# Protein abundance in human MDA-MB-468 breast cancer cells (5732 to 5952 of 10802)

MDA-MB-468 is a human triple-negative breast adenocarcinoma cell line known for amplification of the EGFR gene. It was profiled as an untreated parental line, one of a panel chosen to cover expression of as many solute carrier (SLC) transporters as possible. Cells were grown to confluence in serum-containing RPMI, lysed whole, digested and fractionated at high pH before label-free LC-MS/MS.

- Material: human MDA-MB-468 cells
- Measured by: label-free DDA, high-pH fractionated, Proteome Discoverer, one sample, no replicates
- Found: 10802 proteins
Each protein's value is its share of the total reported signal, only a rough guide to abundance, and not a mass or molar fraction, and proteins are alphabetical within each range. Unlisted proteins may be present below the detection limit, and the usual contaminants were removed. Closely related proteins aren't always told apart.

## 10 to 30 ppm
symbol,protein_id,description
ADCK5,Q3MIX3,Uncharacterized aarF domain-containing protein kinase 5
AK5,Q9Y6K8,Adenylate kinase isoenzyme 5
AK6,Q9Y3D8,Adenylate kinase isoenzyme 6
ALG11,Q2TAA5,"GDP-Man:Man(3)GlcNAc(2)-PP-Dol alpha-1,2-mannosyltransferase"
ANKRD11,Q6UB99,Ankyrin repeat domain-containing protein 11
ARL2BP,Q9Y2Y0,ADP-ribosylation factor-like protein 2-binding protein
ATAD3B,Q5T9A4,ATPase family AAA domain-containing protein 3B
ATP7B,P35670,Copper-transporting ATPase 2
ATXN7L3B,Q96GX2,Ataxin-7-like protein 3B
BANP,Q8N9N5,Protein BANP
BDP1,A6H8Y1,Transcription factor TFIIIB component B'' homolog
BLM,P54132,RecQ-like DNA helicase BLM
BRCA2,P51587,Breast cancer type 2 susceptibility protein
BRD9,Q9H8M2,Bromodomain-containing protein 9
BRMS1,Q9HCU9,Breast cancer metastasis-suppressor 1
CLU,P10909,Clusterin
COL18A1,P39060,Collagen alpha-1(XVIII) chain
CP,P00450,Ceruloplasmin
CRTC1,Q6UUV9,CREB-regulated transcription coactivator 1
CUX1,P39880,Homeobox protein cut-like 1
CWC15,Q9P013,Spliceosome-associated protein CWC15 homolog
DDX60,Q8IY21,Probable ATP-dependent RNA helicase DDX60
DENND11,A4D1U4,DENN domain-containing protein 11
DNAAF2,Q9NVR5,Protein kintoun
DOCK11,Q5JSL3,Dedicator of cytokinesis protein 11
DPAGT1,Q9H3H5,UDP-N-acetylglucosamine--dolichyl-phosphate N-acetylglucosaminephosphotransferase
DYM,Q7RTS9,Dymeclin
EHD2,Q9NZN4,EH domain-containing protein 2
EPB41L3,Q9Y2J2,Band 4.1-like protein 3
FARP2,O94887,"FERM, ARHGEF and pleckstrin domain-containing protein 2"
FASTKD3,Q14CZ7,"FAST kinase domain-containing protein 3, mitochondrial"
FCGBP,Q9Y6R7,IgGFc-binding protein
FIG4,Q92562,Polyphosphoinositide phosphatase
GMEB2,Q9UKD1,Glucocorticoid modulatory element-binding protein 2
GNPTAB,Q3T906,N-acetylglucosamine-1-phosphotransferase subunits alpha/beta
GRTP1,Q5TC63,Growth hormone-regulated TBC protein 1
IGF1R,P08069,Insulin-like growth factor 1 receptor
ISCU,Q9H1K1,Iron-sulfur cluster assembly enzyme ISCU
KCTD9,Q7L273,BTB/POZ domain-containing protein KCTD9
L1CAM,P32004,Neural cell adhesion molecule L1
LMTK2,Q8IWU2,Serine/threonine-protein kinase LMTK2
MAP3K2,Q9Y2U5,Mitogen-activated protein kinase kinase kinase 2
MBNL3,Q9NUK0,Muscleblind-like protein 3
MECR,Q9BV79,"Enoyl-[acyl-carrier-protein] reductase, mitochondrial"
MGAT2,Q10469,"Alpha-1,6-mannosyl-glycoprotein 2-beta-N-acetylglucosaminyltransferase"
MGRN1,O60291,E3 ubiquitin-protein ligase MGRN1
MGST3,O14880,"Glutathione S-transferase 3, mitochondrial"
MKRN1,Q9UHC7,E3 ubiquitin-protein ligase makorin-1
MOB2,Q70IA6,MOB kinase activator 2
MOCS2,O96007,Molybdopterin synthase catalytic subunit
MTRR,Q9UBK8,Methionine synthase reductase
MUL1,Q969V5,Mitochondrial ubiquitin ligase activator of NFKB 1
MYL6B,P14649,Myosin light chain 6B
NABP1,Q96AH0,SOSS complex subunit B2
NGLY1,Q96IV0,Peptide-N(4)-(N-acetyl-beta-glucosaminyl)asparagine amidase
NMNAT1,Q9HAN9,Nicotinamide/nicotinic acid mononucleotide adenylyltransferase 1
NOL4L,Q96MY1,Nucleolar protein 4-like
NOVA2,Q9UNW9,RNA-binding protein Nova-2
NUDT2,P50583,Bis(5'-nucleosyl)-tetraphosphatase [asymmetrical]
PHACTR2,O75167,Phosphatase and actin regulator 2
PIGU,Q9H490,GPI-anchor transamidase component PIGU
PINX1,Q96BK5,PIN2/TERF1-interacting telomerase inhibitor 1
PLEKHA4,Q9H4M7,Pleckstrin homology domain-containing family A member 4
PLEKHS1,Q5SXH7,Pleckstrin homology domain-containing family S member 1
PNPLA8,Q9NP80,Calcium-independent phospholipase A2-gamma
POLR3D,P05423,DNA-directed RNA polymerase III subunit RPC4
POMP,Q9Y244,Proteasome maturation protein
PPM1H,Q9ULR3,Protein phosphatase 1H
PRCP,P42785,Lysosomal Pro-X carboxypeptidase
PRR15L,Q9BU68,Proline-rich protein 15-like protein
RAB33B,Q9H082,Ras-related protein Rab-33B
RBMS1,P29558,"RNA-binding motif, single-stranded-interacting protein 1"
RERE,Q9P2R6,Arginine-glutamic acid dipeptide repeats protein
RETREG2,Q8NC44,Reticulophagy regulator 2
RIPK4,P57078,Receptor-interacting serine/threonine-protein kinase 4
RNF169,Q8NCN4,E3 ubiquitin-protein ligase RNF169
RNF187,Q5TA31,E3 ubiquitin-protein ligase RNF187
RRAS,P10301,Ras-related protein R-Ras
RUSC1,Q9BVN2,AP-4 complex accessory subunit RUSC1
SCAI,Q8N9R8,Protein SCAI
SGK3,Q96BR1,Serine/threonine-protein kinase Sgk3
SGO2,Q562F6,Shugoshin 2
SH3D19,Q5HYK7,SH3 domain-containing protein 19
SIKE1,Q9BRV8,Suppressor of IKBKE 1
SLC25A32,Q9H2D1,Solute carrier family 25 member 32
SNRNP27,Q8WVK2,U4/U6.U5 small nuclear ribonucleoprotein 27 kDa protein
SORBS2,O94875,Sorbin and SH3 domain-containing protein 2
SP1,P08047,Transcription factor Sp1
SP110,Q9HB58,Sp110 nuclear body protein
SP6,Q3SY56,Transcription factor Sp6
TAF9,Q16594,Transcription initiation factor TFIID subunit 9
TAPT1,Q6NXT6,Transmembrane anterior posterior transformation protein 1 homolog
TCP11L1,Q9NUJ3,T-complex protein 11-like protein 1
TDP1,Q9NUW8,Tyrosyl-DNA phosphodiesterase 1
TFAP2A,P05549,Transcription factor AP-2-alpha
TGFBR1,P36897,TGF-beta receptor type-1
TIMM10B,Q9Y5J6,Mitochondrial import inner membrane translocase subunit Tim10 B
TIMM22,Q9Y584,Mitochondrial import inner membrane translocase subunit Tim22
TMED8,Q6PL24,Protein TMED8
TMEM11,P17152,"Transmembrane protein 11, mitochondrial"
TMEM179B,Q7Z7N9,Transmembrane protein 179B
TOR1B,O14657,Torsin-1B
TPRG1L,Q5T0D9,Tumor protein p63-regulated gene 1-like protein
TRIM2,Q9C040,Tripartite motif-containing protein 2
TRIM41,Q8WV44,E3 ubiquitin-protein ligase TRIM41
TRIM44,Q96DX7,Tripartite motif-containing protein 44
TSPAN9,O75954,Tetraspanin-9
TTC39A,Q5SRH9,Tetratricopeptide repeat protein 39A
TTPAL,Q9BTX7,Alpha-tocopherol transfer protein-like
TUBGCP6,Q96RT7,Gamma-tubulin complex component 6
TXNDC11,Q6PKC3,Thioredoxin domain-containing protein 11
TYW3,Q6IPR3,tRNA wybutosine-synthesizing protein 3 homolog
UBE2F,Q969M7,NEDD8-conjugating enzyme UBE2F
UBE2G1,P62253,Ubiquitin-conjugating enzyme E2 G1
WDR45,Q9Y484,WD repeat domain phosphoinositide-interacting protein 4
WDTC1,Q8N5D0,WD and tetratricopeptide repeats protein 1
WWP2,O00308,NEDD4-like E3 ubiquitin-protein ligase WWP2
XPC,Q01831,DNA repair protein complementing XP-C cells
YDJC,A8MPS7,Carbohydrate deacetylase
YJU2,Q9BW85,Splicing factor YJU2
ZNF22,P17026,Zinc finger protein 22
ZZZ3,Q8IYH5,ZZ-type zinc finger-containing protein 3

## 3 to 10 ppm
gene_name,protein_id,name
ADCY3,O60266,Adenylate cyclase type 3
ARHGAP8,P85298,Rho GTPase-activating protein 8
ARHGEF10,O15013,Rho guanine nucleotide exchange factor 10
BCORL1,Q5H9F3,BCL-6 corepressor-like protein 1
CDC42SE1,Q9NRR8,CDC42 small effector protein 1
CDCA3,Q99618,Cell division cycle-associated protein 3
CENPU,Q71F23,Centromere protein U
CLN6,Q9NWW5,Ceroid-lipofuscinosis neuronal protein 6
CSNK1E,P49674,Casein kinase I isoform epsilon
CSTF2T,Q9H0L4,Cleavage stimulation factor subunit 2 tau variant
DHRS13,Q6UX07,Dehydrogenase/reductase SDR family member 13
DNASE1L1,P49184,Deoxyribonuclease-1-like 1
DPP4,P27487,Dipeptidyl peptidase 4
DSCC1,Q9BVC3,Sister chromatid cohesion protein DCC1
ELF2,Q15723,ETS-related transcription factor Elf-2
EPHA3,P29320,Ephrin type-A receptor 3
ESS2,Q96DF8,Splicing factor ESS-2 homolog
FNIP1,Q8TF40,Folliculin-interacting protein 1
FRRS1,Q6ZNA5,Ferric-chelate reductase 1
GABPB1,Q06547,GA-binding protein subunit beta-1
GMEB1,Q9Y692,Glucocorticoid modulatory element-binding protein 1
GPATCH11,Q8N954,G patch domain-containing protein 11
GPR107,Q5VW38,Protein GPR107
GTF2H3,Q13889,General transcription factor IIH subunit 3
HEATR6,Q6AI08,HEAT repeat-containing protein 6
HLA-F,P30511,"HLA class I histocompatibility antigen, alpha chain F"
HYCC1,Q9BYI3,Hyccin
IFI16,Q16666,Gamma-interferon-inducible protein 16
IFT52,Q9Y366,Intraflagellar transport protein 52 homolog
IKBKE,Q14164,Inhibitor of nuclear factor kappa-B kinase subunit epsilon
INPP4A,Q96PE3,Inositol polyphosphate-4-phosphatase type I A
IQSEC1,Q6DN90,IQ motif and SEC7 domain-containing protein 1
ITGA4,P13612,Integrin alpha-4
KDM6A,O15550,Lysine-specific demethylase 6A
KNSTRN,Q9Y448,Small kinetochore-associated protein
LPCAT3,Q6P1A2,Lysophospholipid acyltransferase 5
MAPKAP1,Q9BPZ7,Target of rapamycin complex 2 subunit MAPKAP1
MAPRE2,Q15555,Microtubule-associated protein RP/EB family member 2
MBIP,Q9NS73,MAP3K12-binding inhibitory protein 1
MCRS1,Q96EZ8,Microspherule protein 1
MED8,Q96G25,Mediator of RNA polymerase II transcription subunit 8
METTL5,Q9NRN9,rRNA N(6)-adenosine-methyltransferase METTL5
MICA,Q29983,MHC class I polypeptide-related sequence A
MRM2,Q9UI43,"rRNA methyltransferase 2, mitochondrial"
MTERF4,Q7Z6M4,"Transcription termination factor 4, mitochondrial"
NAA20,P61599,N-alpha-acetyltransferase 20
NAF1,Q96HR8,H/ACA ribonucleoprotein complex non-core subunit NAF1
NCALD,P61601,Neurocalcin-delta
NRCAM,Q92823,Neuronal cell adhesion molecule
NSL1,Q96IY1,Kinetochore-associated protein NSL1 homolog
NSUN6,Q8TEA1,tRNA (cytosine(72)-C(5))-methyltransferase NSUN6
PARP12,Q9H0J9,Protein mono-ADP-ribosyltransferase PARP12
PBX1,P40424,Pre-B-cell leukemia transcription factor 1
PEX13,Q92968,Peroxisomal membrane protein PEX13
PHAF1,Q9BSU1,Phagosome assembly factor 1
PIK3CB,P42338,"Phosphatidylinositol 4,5-bisphosphate 3-kinase catalytic subunit beta isoform"
PITPNM1,O00562,Membrane-associated phosphatidylinositol transfer protein 1
PLEKHF2,Q9H8W4,Pleckstrin homology domain-containing family F member 2
PLGRKT,Q9HBL7,Plasminogen receptor (KT)
PMEL,P40967,Melanocyte protein PMEL
POLR2M,P0CAP2,DNA-directed RNA polymerase II subunit GRINL1A
POMK,Q9H5K3,Protein O-mannose kinase
PPP2R3A,Q06190,Serine/threonine-protein phosphatase 2A regulatory subunit B'' subunit alpha
PPP3CB,P16298,Serine/threonine-protein phosphatase 2B catalytic subunit beta isoform
PRDM10,Q9NQV6,PR domain zinc finger protein 10
PTDSS1,P48651,Phosphatidylserine synthase 1
RBMXL1,Q96E39,"RNA binding motif protein, X-linked-like-1"
RCOR3,Q9P2K3,REST corepressor 3
RGL2,O15211,Ral guanine nucleotide dissociation stimulator-like 2
RHBDD1,Q8TEB9,Rhomboid-related protein 4
RRN3,Q9NYV6,RNA polymerase I-specific transcription initiation factor RRN3
S1PR2,O95136,Sphingosine 1-phosphate receptor 2
SAC3D1,A6NKF1,SAC3 domain-containing protein 1
SAPCD2,Q86UD0,Suppressor APC domain-containing protein 2
SELENOF,O60613,Selenoprotein F
SERF2,P84101,Small EDRK-rich factor 2
SFXN2,Q96NB2,Sideroflexin-2
SH2B1,Q9NRF2,SH2B adapter protein 1
SIRT3,Q9NTG7,"NAD-dependent protein deacetylase sirtuin-3, mitochondrial"
SKI,P12755,Ski oncogene
SLC25A51,Q9H1U9,Mitochondrial nicotinamide adenine dinucleotide transporter SLC25A51
SMAD2,Q15796,Mothers against decapentaplegic homolog 2
SMARCA1,P28370,SWI/SNF-related matrix-associated actin-dependent regulator of chromatin subfamily A member 1
SNX30,Q5VWJ9,Sorting nexin-30
TANC2,Q9HCD6,Protein TANC2
TMEM120A,Q9BXJ8,Transmembrane protein 120A
TMEM222,Q9H0R3,Transmembrane protein 222
TMEM59,Q9BXS4,Transmembrane protein 59
TOLLIP,Q9H0E2,Toll-interacting protein
TRNAU1AP,Q9NX07,tRNA selenocysteine 1-associated protein 1
TTC33,Q6PID6,Tetratricopeptide repeat protein 33
TWSG1,Q9GZX9,Twisted gastrulation protein homolog 1
TYW5,A2RUC4,tRNA wybutosine-synthesizing protein 5
UGT8,Q16880,2-hydroxyacylsphingosine 1-beta-galactosyltransferase
UQCC2,Q9BRT2,Ubiquinol-cytochrome c reductase complex assembly factor 2
VILL,O15195,Villin-like protein
ZMIZ2,Q8NF64,Zinc finger MIZ domain-containing protein 2
ZNF608,Q9ULD9,Zinc finger protein 608
ZNHIT3,Q15649,Zinc finger HIT domain-containing protein 3